**ARRDC1, Arrestin domain-containing protein 1 in Homo sapiens [Q8N5I2]**

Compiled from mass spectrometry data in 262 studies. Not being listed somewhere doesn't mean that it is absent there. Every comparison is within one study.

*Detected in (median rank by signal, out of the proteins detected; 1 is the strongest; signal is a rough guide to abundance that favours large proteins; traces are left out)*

  Flp-In 293 cells: no. 800 of 7700 (1 study)
  bile: no. 840 of 2000 (2 studies, 660 to 1000)
  urine: no. 770 of 1500 (2 studies, 550 to 980)
  semen: no. 900 of 1800 (1 study)
  hepatic stellate cells: no. 1900 of 6400 (1 study)
  amniotic fluid: no. 1000 of 1700 (2 studies, 840 to 1200)
  HEK293 Flp-In cells: no. 2400 of 8400 (1 study)
  sputum: no. 1400 of 2600 (1 study)
  pancreatic stroma: no. 2000 of 5300 (1 study)
  IMR-90 cells: no. 2400 of 7500 (1 study)
  liver sinusoidal endothelial cells: no. 2300 of 6800 (1 study)
  BT-474 cells: no. 2500 of 8000 (2 studies, 2200 to 2900)
  Panc 10.05 cells: no. 2100 of 5500 (1 study)
  THP-1 macrophages: no. 2200 of 5500 (2 studies, 2100 to 2200)
  microglia: no. 2600 of 7200 (1 study)
  MCF7 and T47D cells: no. 2800 of 7400 (1 study)
  AsPC-1 cells: no. 2800 of 6700 (1 study)
  exocrine pancreas parenchyma: no. 2600 of 5900 (1 study)
  bronchoalveolar lavage fluid: no. 1900 of 3200 (2 studies, 1300 to 2600)
  LNCaP cells: no. 2800 of 6400 (2 studies, 960 to 4600)
  MDA-MB-415 cells: no. 2200 of 4000 (1 study)
  neutrophils: no. 2500 of 5000 (1 study)
  LS180 cells: no. 3700 of 11000 (1 study)
  AML cells: no. 2900 of 6600 (1 study)
  monocyte-derived macrophages: no. 2700 of 5700 (3 studies, 2400 to 3600)
  blood neutrophils: no. 2300 of 4000 (7 studies, 1700 to 2700)
  prostate: no. 2500 of 4700 (2 studies, 1300 to 3700)
  liver metastasis: no. 3100 of 7000 (1 study)
  PC-3 cells: no. 3100 of 6500 (2 studies, 930 to 5200)
  SW1463 cells: no. 3500 of 8600 (1 study)
  HT-29 cells: no. 3700 of 9100 (3 studies, 3100 to 4000)
  Kasumi-1 cells: no. 2800 of 5000 (2 studies, 2300 to 3300)
  exocrine pancreas: no. 3300 of 6700 (1 study)
  SK-N-BE(2) cells: no. 3500 of 7600 (1 study)
  Flp-In T-REx 293 cells: no. 3700 of 8300 (1 study)
  MCF-7 cells: no. 3300 of 6500 (16 studies, middle half 2200 to 4100)
  THP-1 cells: no. 3000 of 5400 (4 studies, 2500 to 3800)
  MV4-11 cells: no. 3400 of 7000 (4 studies, 2700 to 4300)
  colorectal tumor: no. 4100 of 10000 (1 study)
  intestinal organoid monolayers (Homo sapiens with microbial community): no. 3300 of 6300 (1 study)
  kidney: no. 3400 of 6400 (1 study)
  SUM159PT cells: no. 3400 of 6400 (1 study)
  EOL-1 cells: no. 3300 of 5900 (1 study)
  HL-60 cells: no. 3200 of 5700 (3 studies, 2500 to 3500)
  SIG-M5 cells: no. 3300 of 5800 (1 study)
  SKM-1 cells: no. 3300 of 6000 (1 study)
  OE33 cells: no. 3200 of 5500 (1 study)
  pleura: no. 3200 of 5500 (1 study)
  MCF10A cells: no. 3700 of 7300 (4 studies, 3100 to 4200)
  MDA-MB-468 cells: no. 4100 of 8800 (2 studies, 4000 to 4100)
  PLB-985 cells: no. 3400 of 5900 (1 study)
  MOLM-13 cells: no. 3800 of 7600 (2 studies, 3500 to 4200)
  OCI-AML5 cells: no. 3400 of 5900 (1 study)
  HaCaT cells: no. 4100 of 8400 (3 studies, 3700 to 5600)
  blood platelets: no. 2800 of 4100 (1 study)
  OCI-AML2 cells: no. 3200 of 5200 (2 studies, 2900 to 3500)
  QBI-293 cells: no. 3700 of 7000 (1 study)
  melanoma cells: no. 3800 of 7400 (1 study)
  T cells: no. 3300 of 5400 (1 study)
  CD4+ T cells: no. 4000 of 7700 (2 studies, 3900 to 4100)
  U-937 cells: no. 3500 of 5800 (1 study)
  lung adenocarcinoma cells: no. 3800 of 7100 (2 studies, 3500 to 4100)
  EGI-1 cells: no. 3500 of 5800 (1 study)
  colorectal cancer organoids: no. 3600 of 6200 (1 study)
  organotypic epidermis: no. 3800 of 6700 (1 study)
  HaCaT cells (Homo sapiens with Human alphaherpesvirus 1): no. 3700 of 6600 (1 study)
  OCI-AML3 cells: no. 3600 of 6000 (1 study)
  choroid plexus organoids: no. 3700 of 6300 (1 study)
  iPSC-derived dopaminergic neurons: no. 4300 of 8800 (1 study)
  HEK293 cells: no. 4200 of 8100 (9 studies, middle half 3600 to 4500)
  hepatocytes: no. 3400 of 5100 (1 study)
  LX-2 cells: no. 4000 of 7300 (2 studies, 3200 to 4800)
  HAP1 cells: no. 4100 of 7600 (3 studies, 1800 to 5600)
  ovarian clear cell carcinoma cells: no. 3700 of 6100 (1 study)
  LPS141 cells: no. 3900 of 6600 (1 study)
  NB4 cells: no. 3700 of 6000 (1 study)
  KM12 cells: no. 3900 of 6700 (1 study)
  NCI-H660 cells: no. 4700 of 9500 (1 study)
  1321N1 cells: no. 5000 of 11000 (1 study)
  T47D cells: no. 3400 of 4800 (2 studies, 2600 to 4100)
  HEK293T cells: no. 4400 of 8100 (7 studies, 3300 to 5500)
  jejunal enteroids: no. 4000 of 6700 (1 study)
  TEX cells: no. 4000 of 6800 (1 study)
  leukemic stem/progenitor cells: no. 4300 of 7800 (1 study)
  lung endothelial cells: no. 4600 of 8500 (1 study)
  skin organoid epidermis: no. 4200 of 7100 (1 study)
  HCT116 cells: no. 4500 of 8300 (5 studies, 3200 to 5500)
  SW480 cells: no. 4100 of 6900 (5 studies, 3400 to 4300)
  MDA-MB-231 cells: no. 4600 of 8300 (4 studies, 4100 to 5100)
  head and neck squamous cell carcinoma tumor: no. 4800 of 9200 (1 study)
  LS1034 cells: no. 4500 of 7900 (1 study)
  GP2d cells: no. 4100 of 6700 (1 study)
  kidney endothelial cells: no. 4600 of 8500 (1 study)
  blood outgrowth endothelial cells: no. 4600 of 8300 (1 study)
  NCI-H1568 cells: no. 4300 of 7200 (1 study)
  Calu-3 cells (Homo sapiens with Severe acute respiratory syndrome coronavirus 2): no. 4400 of 7400 (3 studies, 4200 to 5000)
  prostate cancer cells: no. 5000 of 9600 (1 study)
  vertebra bone marrow: no. 3700 of 5400 (1 study)
  cardiac endothelial cells: no. 4700 of 8400 (1 study)
  ME-1 cells: no. 3900 of 5800 (1 study)
  Jurkat cells: no. 4700 of 8300 (2 studies, 3400 to 5900)
  Caco-2 cells: no. 4100 of 6300 (2 studies, 3300 to 4800)
  MFM223 and MDA-MB-231 cells: no. 4300 of 6900 (1 study)
  VCaP cells: no. 4300 of 7100 (1 study)
  KM12C cells: no. 4300 of 6800 (1 study)
  jejunal mucosa: no. 4200 of 6400 (1 study)
  MM6 cells: no. 4000 of 5900 (1 study)
  MIA PaCa-2 cells: no. 4300 of 6800 (3 studies, 2800 to 5100)
  Calu-3 cells: no. 4500 of 7400 (2 studies, 4200 to 4800)
  LS174T cells: no. 4200 of 6000 (1 study)
  OV81.2 cells: no. 4600 of 7200 (1 study)
  DLD-1 cells: no. 5200 of 9300 (2 studies, 4200 to 6200)
  Ishikawa cells: no. 4500 of 6800 (1 study)
  brain endothelial cells: no. 5000 of 8500 (1 study)
  SU.86.86 cells: no. 4800 of 7900 (1 study)
  22Rv1 cells: no. 4700 of 7300 (1 study)
  A549 cells: no. 5100 of 8700 (4 studies, 2700 to 6200)
  pancreatic islets: no. 4500 of 6900 (1 study)
  PSN1 cells: no. 5200 of 8900 (1 study)
  Caco-2 cells (Homo sapiens with Severe acute respiratory syndrome coronavirus 2): no. 4700 of 7400 (1 study)
  thoracic aorta: no. 4500 of 6800 (1 study)
  LNCaP AI cells: no. 4500 of 6700 (1 study)
  liver endothelial cells: no. 5100 of 8400 (1 study)
  MM1 cells: no. 4600 of 6800 (3 studies, 3800 to 4700)
  mammary xenograft tumor (Homo sapiens with Mus musculus): no. 5100 of 8300 (1 study)
  urothelial cells: no. 4800 of 7500 (1 study)
  SW620 cells: no. 4500 of 6500 (1 study)
  aortic endothelial cells: no. 5200 of 8600 (1 study)
  H441 cells: no. 4900 of 7700 (2 studies, 4700 to 5200)
  urothelial cells (Homo sapiens with BK polyomavirus): no. 4900 of 7500 (1 study)
  OCI-Ly1 cells: no. 5000 of 7900 (1 study)
  HUVEC: no. 5300 of 8900 (2 studies, 4600 to 6100)
  placenta barrier model: no. 4800 of 7000 (1 study)
  kidney tubular epithelial cells: no. 5500 of 9200 (1 study)
  breast: no. 4900 of 7300 (1 study)
  colon organoids: no. 4900 of 7500 (1 study)
  KM12SM cells: no. 4700 of 6700 (1 study)
  K562 cells: no. 5200 of 8300 (2 studies, 5000 to 5500)
  retinal pigment epithelium: no. 4900 of 7100 (1 study)
  RKO cells: no. 4900 of 7200 (2 studies)
  gastric cancer cell lines: no. 5000 of 7500 (1 study)
  HepG2 cells: no. 5300 of 8200 (4 studies, 4400 to 6400)
  iPSC-derived macrophages: no. 5600 of 9100 (1 study)
  renal proximal tubular epithelial cells: no. 5100 of 7500 (1 study)
  renal proximal tubular epithelial cells (Homo sapiens with BK polyomavirus): no. 5100 of 7500 (1 study)
  OV231 cells: no. 5000 of 7200 (1 study)
  SH-SY5Y cells: no. 5600 of 9000 (2 studies, 4500 to 6700)
  fibroblasts: no. 5200 of 7600 (1 study)
  Huh7 cells: no. 5900 of 9500 (2 studies, 5100 to 6600)
  OPM-2 cells: no. 5400 of 8100 (1 study)
  mobilized peripheral blood CD34+ cells: no. 5500 of 8300 (1 study)
  BT-20 cells: no. 5500 of 8100 (1 study)
  T-REx-293 cells: no. 5900 of 8900 (1 study)
  lung: no. 6600 of 9800 (2 studies, 6100 to 7200)
  D283 Med cells: no. 6700 of 9600 (1 study)

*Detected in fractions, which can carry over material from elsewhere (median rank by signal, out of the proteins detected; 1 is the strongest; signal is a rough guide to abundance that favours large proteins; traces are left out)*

  LNCaP cells, extracellular vesicles: no. 91 of 3800 (1 study)
  AGS cells, extracellular vesicles: no. 67 of 1400 (1 study)
  AGS cells, extracellular vesicles (Homo sapiens with Helicobacter pylori): no. 71 of 1600 (1 study)
  amniotic fluid, extracellular vesicles: no. 110 of 3400 (3 studies, 67 to 140)
  LAPC-4 cells, extracellular vesicles: no. 140 of 5600 (1 study)
  PC-3 cells, extracellular vesicles: no. 140 of 3600 (1 study)
  A3.01 cells, extracellular vesicles: no. 75 of 770 (1 study)
  MDA-MB-231 cells, extracellular vesicles: no. 130 of 1500 (4 studies, 54 to 360)
  MCF10A cells, extracellular vesicles: no. 200 of 1500 (2 studies, 100 to 290)
  RL95-2 cells, extracellular vesicles: no. 190 of 1400 (1 study)
  786-O cells, extracellular vesicles: no. 140 of 690 (1 study)
  SW480 cells, culture medium: no. 390 of 5100 (1 study)
  HCT116 cells, extracellular vesicles: no. 140 of 630 (1 study)
  HEK293T cells, extracellular vesicles: no. 270 of 2100 (3 studies, 240 to 770)
  endothelial cells, extracellular vesicles: no. 220 of 1100 (1 study)
  urine, extracellular vesicles: no. 270 of 1600 (4 studies, 200 to 440)
  cardiac progenitor cells, extracellular vesicles: no. 210 of 880 (1 study)
  colorectal cancer organoids, culture medium: no. 430 of 3700 (1 study)
  BxPC-3 cells, extracellular vesicles (Homo sapiens with Rattus norvegicus): no. 220 of 960 (1 study)
  SK-OV-3 cells, extracellular vesicles: no. 250 of 1200 (1 study)
  MCF7 cells, extracellular vesicles: no. 280 of 1500 (4 studies, 17 to 520)
  ARPE-19 cells, extracellular vesicles: no. 320 of 1700 (1 study)
  PLB-985 cells, extracellular vesicles (Homo sapiens with Aspergillus fumigatus): no. 300 of 1500 (1 study)
  regulatory T cells, extracellular vesicles: no. 240 of 840 (1 study)
  MOLM-14 cells, extracellular vesicles: no. 480 of 2800 (1 study)
  SW480 cells, extracellular vesicles: no. 410 of 1600 (2 studies, 260 to 550)
  brain microvascular endothelial cells, extracellular vesicles: no. 410 of 1500 (1 study)
  RKO cells, culture medium: no. 510 of 2200 (1 study)
  PLB-985 cells, extracellular vesicles: no. 420 of 1400 (1 study)
  C91/PL cells, virions (Homo sapiens with Human T-lymphotropic virus 1): no. 520 of 2100 (1 study)
  BxPC-3 cells, extracellular vesicles: no. 700 of 3600 (2 studies, 180 to 1200)
  COLO 205 cells, extracellular vesicles: no. 530 of 2100 (1 study)
  HEK293T cells, lysosomes: no. 600 of 2600 (1 study)
  LoVo cells, extracellular vesicles: no. 550 of 2000 (1 study)
  LS1034 cells, culture medium: no. 1100 of 5700 (1 study)
  Jurkat cells, extracellular vesicles: no. 980 of 3600 (1 study)
  K562 cells, lysosomal insoluble fraction: no. 1000 of 3600 (1 study)
  nasal epithelial cells, mucus: no. 1100 of 4000 (1 study)
  A549 cells, late endosomes (Homo sapiens with Influenza A virus): no. 1900 of 7200 (1 study)
  A549 cells, early endosomes (Homo sapiens with Influenza A virus): no. 2000 of 7400 (1 study)

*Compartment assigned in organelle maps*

  nucleus (UniProt gives cell membrane): U2OS cells
  ribosome: SGBS adipocytes

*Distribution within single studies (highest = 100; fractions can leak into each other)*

  large intestine cancer cell lines 100, prostate cancer cell lines 87, pancreas cancer cell lines 86, stomach cancer cell lines 83, down to bone cancer cell lines 30
  SK-BR-3 cells 100, MCF7 cells 80, LCC2 cells 65, HCC1954 cells 55, down to HCC1569 cells 26
  HCC1419 cells 100, BT-20 cells 68, MCF7 cells 61, T47D cells 61, down to MDA-MB-157 cells 33
  MDA-MB-453 cells 100, SUM185PE cells 71, HCC2157 cells 60, MDA-MB-468 cells 55, down to BT-549 cells 28
  Kasumi-10 cells 100, TALL-104 cells 96, MHH-CALL-3 cells 94, MOLT-17 cells 82, down to P12-ICHIKAWA cells 41
  MCF7 cells extracellular vesicles 100, MDA-MB-453 cells extracellular vesicles 38, ZR-75 cells extracellular vesicles 33, MDA-MB-231 cells extracellular vesicles 10
  CAL-33 cells 100, HEK293T cells 35, SK-N-AS cells 19, Jurkat cells 12
  Panc 10.05 cells 100, AsPC-1 cells 71, HPAC cells 14, MIA PaCa-2 cells 9, down to SW1990 cells 5
  NCI-H1437 cells culture medium 100, NCI-H1975 cells culture medium 70, NCI-H23 cells culture medium 12
  fractions of MDA-MB-231 cells: small extracellular vesicles 100, large extracellular vesicles 4, blebbisomes 3, motile vesicles 2

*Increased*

  dexamethasone (1 µM, 48 h) vs untreated — human A549 lung adenocarcinoma cells — 3.3-fold (n=4)
  SARS-CoV-2 infection (24 h) vs mock — human Calu-3 cells — 1.5-fold (n=3)
  Torin vs DMSO — cultured human cells (FamC set) — 1.5-fold (n=4)
  14 days of differentiation (PBS) vs undifferentiated — human neural stem cells differentiated in culture for 14 days vs human neural stem cells in culture — quantified only in PBS (n=3)
  TSPAN3 overexpression vs CD63 overexpression — extracellular vesicles from human HEK-293T cells — 2-fold (n=3)
  LYSET knockout vs wild type — lysosomes purified from human HEK293T cells — 3.4-fold (n=3)
  day 60 vs day 5 of maturation, wild type — human iPSC-derived cardiomyocytes — 4-fold (n=3)
  day 17 of differentiation vs day 0 — human induced pluripotent stem cells differentiated into keratinocytes in culture — 3.8-fold (n=5)
  day 17 of differentiation vs day 0 iPSCs — human Ff-I01 iPSCs differentiated into hepatocyte-like cells in 2D culture — 2.2-fold (n=2)
  day 21 of differentiation vs day 0 iPSCs — human Ff-I01 iPSCs differentiated into hepatocyte-like cells in 2D culture — 2.1-fold (n=3)
  basal-out suspension culture vs Matrigel culture, both in differentiation medium for 6 days — human jejunal enteroids derived from adult stem cells — 12-fold (n=4)
  10 nM R1881 vs ethanol vehicle — human LNCaP cells grown in charcoal-stripped serum medium — 2.3-fold (n=3)
  co-culture with neural progenitor cells vs spheroids alone — human MCF-7 breast cancer cells FACS-sorted from 3D spheroids — 1.4-fold (n=4)
  100 nM carfilzomib (4 h) vs DMSO — human OPM2 multiple myeloma cells — 1.4-fold (n=3)
  day 59 duct-like organoids vs day 13 pancreatic progenitors — pancreatic cells differentiated in vitro from human embryonic stem cell line HUES8 — 1.9-fold (n=3)
  day 3 vs day 0 of neuronal induction, 3D culture — human ReNcell neural stem cells differentiated into neurons — 1.8-fold (n=2)
  day 8 vs day 0 of neuronal induction, 3D culture — human ReNcell neural stem cells differentiated into neurons — 2.3-fold (n=2)
  day 18 vs day 0 of neuronal induction, 3D culture — human ReNcell neural stem cells differentiated into neurons — 3.1-fold (n=2)
  10 µM TBBPA vs DMSO (8 days) — in vitro differentiated human SGBS adipocytes — 1.6-fold (n=4)
  MZ1-resistant vs parental — human SUM159 breast cancer cells — 7.5-fold (n=4)

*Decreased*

  22Rv1 prostate cancer cells vs benign RWPE-1 cells, both in MEM — human 22Rv1 prostate cancer cells vs human RWPE-1 benign prostate epithelial cells — 1.6-fold (n=3)
  bone metastatic 786-O BM vs parental 786-O luc — extracellular vesicles from culture supernatant of human 786-O luciferase-expressing renal cell carcinoma cells — 2.5-fold (n=3)
  influenza A virus infection (18 h) vs mock — human A549 cells — 2-fold (n=3)
  17-AAG vs DMSO, in CHIP knockout cells — human cultured cell line — 2.2-fold (n=3)
  3D bioreactor vs 2D plate culture, exomeres — conditioned medium of human DiFi colorectal cancer cells — quantified only in Exomere 2D (n=3)
  gefitinib-resistant HCC827/GR vs parental HCC827 — human HCC827 lung adenocarcinoma cells — 1.5-fold (n=3)
  auxin-induced UPF1 depletion (24 h) vs DMSO — human HCT116 cells with auxin-inducible degron-tagged UPF1 — 1.5-fold (n=4)
  indisulam (24 h) vs DMSO — human HCT116 cells — 1.8-fold (n=6)
  ATP5F1B knockout vs wild type — human HEK293 cells — 1.5-fold (n=3)
  hypoxia (1% O2, 1 week) vs normoxia (21% O2) — human HEK293 wild-type cells — 1.8-fold (n=3)
  chronic heat stress 39 °C for 1 day vs 37 °C, Hsp90α knockout — human HEK293T cells — 2.4-fold (n=3)
  chronic heat stress 39 °C for 4 days vs 37 °C, Hsp90α knockout — human HEK293T cells — 1.7-fold (n=3)
  DMAG-17 (3 days) vs untreated — proliferative early-passage human IMR90 lung fibroblasts — 2.4-fold (n=3)
  iPSC 201B7 vs parental dermal fibroblasts — human induced pluripotent stem cells 201B7 vs human dermal fibroblasts HDF1388 in culture — 1.6-fold (n=3)
  passage 0 vs day 17 of differentiation — human induced pluripotent stem cells differentiated into keratinocytes in culture — 1.5-fold (n=5)
  ATP6V1E1 knockdown vs non-targeting control — lysosomes isolated by Lyso-IP from human K562 CRISPRi cells (total lysosomal extract) — 1.4-fold (n=3)
  hepatocellular carcinoma vs intrahepatic cholangiocarcinoma on normal liver — fresh-frozen tumour tissue from patients with liver or bile duct cancers — 2.7-fold (n=6)
  LNCaP prostate cancer cells vs benign RWPE-1 cells, both in MEM — human LNCaP prostate cancer cells vs human RWPE-1 benign prostate epithelial cells — 1.8-fold (n=3)
  compound T (48 h) vs DMSO — human LNCaP cells — 2-fold (n=3)
  MMP15 siRNA vs control siRNA — conditioned medium of human MIA PaCa-2 cells — 1.6-fold (n=3)
  CAF-induced MDSC vs immature dendritic cells — monocyte-derived myeloid cells from healthy human blood donors — quantified only in Immature DC (n=3)
  JWJ-01-306 (5 days) vs DMSO — human pancreatic ductal adenocarcinoma cells — 1.7-fold (n=3)
  5 uM brequinar (24 h) vs DMSO — human PaTu-8902 pancreatic cancer cells — 1.3-fold (n=3)
  500 nM brequinar (7 days) vs DMSO — human PaTu-8902 pancreatic cancer cells — 1.5-fold (n=3)
  5 uM brequinar (7 days) vs DMSO — human PaTu-8902 pancreatic cancer cells — 2.8-fold (n=3)
  5 uM brequinar (24 h) vs DMSO — human PaTu-8988T pancreatic cancer cells — 1.4-fold (n=3)
  PC3 prostate cancer cells vs benign RWPE-1 cells, both in MEM — human PC3 prostate cancer cells vs human RWPE-1 benign prostate epithelial cells — 1.7-fold (n=3)
  prostratin vs untreated — human U1 promonocytic cells latently infected with HIV-1 — 1.3-fold (n=3)
  DON vs untreated — human U1 promonocytic cells latently infected with HIV-1 — 1.4-fold (n=3)
  DON plus prostratin vs untreated — human U1 promonocytic cells latently infected with HIV-1 — 1.5-fold (n=3)
  recipients 4 weeks after transplantation vs donors before transplantation — urine of people in living kidney transplantation — 1.9-fold (n=23)
  recipients 1 year after transplantation vs donors before transplantation — urine of people in living kidney transplantation — 2.5-fold (n=4)

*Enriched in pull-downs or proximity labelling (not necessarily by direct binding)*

  wild-type KRAS PhastID pull-down vs no-bait control — PhastID proximity-labeling streptavidin pull-downs from human A549 cells — quantified only in KRAS WT bait (n=3)
  KRAS G12C PhastID pull-down vs no-bait control — PhastID proximity-labeling streptavidin pull-downs from human A549 cells — quantified only in KRAS G12C bait (n=3)
  PHB2-BirA*-Flag pull-down vs BirA*-Flag alone — streptavidin pull-downs from human cultured cells expressing BirA*-Flag fusions — 8.5-fold (n=3)
  SH-SZT2 pull-down (starved) vs SH-GFP pull-down — anti-Strep pull-downs from human HEK293 Flp-In T-REx cells inducibly expressing SH-tagged bait — quantified only in SZT2 starved (n=6)
  K57A-Rlig1 pull-down vs bead control, menadione-treated cells — pull-downs with recombinant K57A-Rlig1 from lysates of human HEK293 Rlig1-knockout cells vs pull-downs with beads alone from lysates of human HEK293 Rlig1-knockout cells — quantified only in K57A-Rlig1 (n=3)
  Flag-YTHDC1 pull-down vs empty vector pull-down — anti-FLAG pull-downs from human HEK293T cells — 4.1-fold (n=3)

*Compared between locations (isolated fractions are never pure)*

  P2 subpopulation vs unfractionated bulk sEVs — Homo sapiens cardiac progenitor cells extracellular vesicles — 5.3-fold higher (n=4)
  P1 vs P2 subpopulation — small extracellular vesicles from human cardiac progenitor cell cultures, SEC-separated — 5.8-fold lower (n=4)
  P3 vs P2 subpopulation — small extracellular vesicles from human cardiac progenitor cell cultures, SEC-separated — 6.9-fold lower (n=4)
  exomeres vs extracellular vesicle pellet, 2D culture — conditioned medium of human DiFi colorectal cancer cells — 4.5-fold lower (n=3)
  supermeres vs extracellular vesicle pellet, 2D culture — conditioned medium of human DiFi colorectal cancer cells — quantified only in EV pellet 2D (n=3)
  exomeres vs extracellular vesicle pellet, 3D culture — conditioned medium of human DiFi colorectal cancer cells — quantified only in EV pellet 3D (n=3)
  supermeres vs extracellular vesicle pellet, 3D culture — conditioned medium of human DiFi colorectal cancer cells — quantified only in EV pellet 3D (n=3)
  non-vesicular fraction vs small EVs — conditioned medium of human DiFi colorectal cancer cells grown in a 3D hollow-fiber bioreactor — quantified only in Small EVs (n=4)
  hepatic stellate cells vs hepatocytes — Homo sapiens — 10-fold higher (n=3)
  100,000 g pellet vs 10,000 g pellet — extracellular vesicles from conditioned medium of human Jurkat cells — 3.8-fold higher (n=3)
  MDA-MB-231 exosomes vs MCF7 exosomes — Homo sapiens extracellular vesicles — 7-fold lower (n=4)
  MoVes vs small EVs — extracellular vesicles from human MDA-MB-231 breast cancer cells — 38-fold lower (n=3)
  islets vs exocrine tissue, non-pregnant — Homo sapiens — 1.6-fold lower (n=6)
  small extracellular vesicles vs cell lysate — human SW480 colorectal cancer cells — quantified only in SW480 sEV (n=3)
  large extracellular vesicles vs cell lysate — human SW480 colorectal cancer cells — quantified only in SW480 lEV (n=3)
  small extracellular vesicles vs cell lysate — human SW620 colorectal cancer cells — quantified only in SW620 sEV (n=3)
  large extracellular vesicles vs cell lysate — human SW620 colorectal cancer cells — quantified only in SW620 lEV (n=3)
  extracellular vesicles vs whole cell lysate — Homo sapiens trophectoderm stem cells — quantified only in EVs (n=6)

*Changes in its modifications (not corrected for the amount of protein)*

  S121 phosphorylation (Q8N5I2): 30 min anti-IgM stimulation vs unstimulated, both with DMSO solvent — human BL-2 Burkitt lymphoma cells — 2.1-fold higher (n=2)
  S292 phosphorylation (Q8N5I2): 10% serum (10 min) vs untreated — human DLD-1 cells — 1.6-fold higher (n=4)
  S292 phosphorylation (Q8N5I2): 10% serum (10 min) vs untreated — human HaCaT cells — 1.6-fold higher (n=4)
  S292 phosphorylation (Q8N5I2): SCF (8 min) vs untreated — human skin-derived mast cells cultured from skin — 5.2-fold higher (n=3)
  S292 phosphorylation (Q8N5I2): SCF (30 min) vs untreated — human skin-derived mast cells cultured from skin — 5.8-fold higher (n=3)
  S292 phosphorylation (Q8N5I2): SCF (8 min) vs untreated — human skin-derived mast cells cultured from foreskin tissue — 5.2-fold higher (n=3)
  S292 phosphorylation (Q8N5I2): SCF (30 min) vs untreated — human skin-derived mast cells cultured from foreskin tissue — 5.8-fold higher (n=3)